## Thap12 (52 kDa repressor of the inhibitor of the protein kinase), Mus musculus

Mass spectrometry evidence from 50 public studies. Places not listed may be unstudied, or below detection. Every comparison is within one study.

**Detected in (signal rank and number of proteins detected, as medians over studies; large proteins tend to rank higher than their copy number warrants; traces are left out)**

* T-cell blasts | rank 1100 of 4100 (1 study)
* activated CD4+ T cells | rank 2200 of 4600 (2 studies, 1500 to 2900)
* naive CD4+ T cells | rank 2300 of 3800 (1 study)
* lymph node T cells | rank 3300 of 7000 (1 study)
* Th2 cells | rank 3400 of 7200 (2 studies, 2600 to 4200)
* B cells | rank 3400 of 7000 (2 studies, 2800 to 4000)
* LM3 cells | rank 3100 of 5800 (1 study)
* CD4+ T cells | rank 3500 of 7200 (4 studies, 2700 to 4900)
* T cells | rank 3400 of 6500 (2 studies, 3100 to 3700)
* naive CD8+ T cells | rank 2800 of 4300 (1 study)
* spleen | rank 3700 of 6400 (2 studies, 2100 to 5200)
* CD8+ T cells | rank 3900 of 7100 (5 studies, 3300 to 4700)
* ML-1 cells | rank 3900 of 7100 (1 study)
* activated splenocytes | rank 3300 of 5000 (1 study)
* proximal colon | rank 3600 of 5900 (1 study)
* MH22a cells | rank 3800 of 6300 (1 study)
* distal colon | rank 3700 of 6000 (1 study)
* ileum | rank 3800 of 6100 (1 study)
* E0771 cells | rank 3800 of 6000 (1 study)
* spermatocytes | rank 4200 of 7000 (1 study)
* IMG microglial cells | rank 4700 of 8300 (1 study)
* CGR8 cells | rank 4100 of 6000 (1 study)
* blood progenitor cells | rank 4900 of 8300 (1 study)
* retina | rank 4600 of 7300 (1 study)
* Th17 cells | rank 4200 of 6000 (1 study)
* glomeruli | rank 5500 of 9700 (1 study)
* kidney | rank 4600 of 6800 (1 study)
* spermatogonia | rank 4800 of 7300 (1 study)
* embryonic stem cells | rank 4900 of 7200 (2 studies)
* embryo head | rank 5100 of 7400 (1 study)
* embryonic fibroblasts | rank 5400 of 7700 (3 studies, 1400 to 5700)
* lung | rank 6200 of 9700 (1 study)
* brain | rank 7100 of 11000 (1 study)

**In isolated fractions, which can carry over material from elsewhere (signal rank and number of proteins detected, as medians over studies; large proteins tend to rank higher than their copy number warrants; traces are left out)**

* liver, pericentric heterochromatin | rank 630 of 2100 (1 study)
* embryonic stem cells, chromatin | rank 2200 of 7900 (1 study)

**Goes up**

* TLR9 ligand added vs none, in wild-type B cells stimulated with anti-IgM and anti-CD40 [splenic CD23+ B cells from mice, purified and stimulated in vitro]: 1.4× (n=4)
* TLR9 ligand added vs none, in Rock1 knockout B cells stimulated with anti-IgM and anti-CD40 [splenic CD23+ B cells from mice, purified and stimulated in vitro]: 1.4× (n=4)
* 2i + LIF medium vs serum + LIF medium [46C mouse embryonic stem cells]: 3.8× (n=2)
* low arginine vs normal arginine medium, both with DMSO [mouse MBEC4 brain microvascular endothelial cells]: 1.7× (n=3)

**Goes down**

* activated vs naive [primary B cells from mouse lymph nodes]: 2× (n=3)
* anti-CD40 (40 h) vs naive [B cells purified from lymph nodes of adult C57BL/6 mice]: 2.8× (n=3)
* anti-CD40 + IL-4 (40 h) vs naive [B cells purified from lymph nodes of adult C57BL/6 mice]: 1.9× (n=3)
* anti-IgM (40 h) vs naive [B cells purified from lymph nodes of adult C57BL/6 mice]: 3.9× (n=3)
* anti-IgM + anti-CD40 (40 h) vs naive [B cells purified from lymph nodes of adult C57BL/6 mice]: 2.6× (n=3); this study has 2 more such comparisons
* 4 weeks vs 1 week of age [kidney of C57BL/6J mice]: 1.7× (n=10)
* hepatocyte Tsc1 knockout with RagA GTP vs wild type [livers of adult female mice after 24 h fasting]: 1.3× (n=4)
* early diplotene vs late pachytene spermatocytes [sorted male germ cells from mouse testis]: 1.7× (n=3)

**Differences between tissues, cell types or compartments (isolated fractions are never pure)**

* nucleus vs whole cell input [mouse neural stem cells]: 1.7× higher (n=4)
* TIS vs parental cell lysate [Mus musculus T-cell blasts]: quantified only in CD8 T cells (n=3)
* exosomes vs parental cell lysate [Mus musculus T-cell blasts]: 1.8× lower (n=3)
* thymus vs spleen [Mus musculus]: quantified only in spleen (n=3)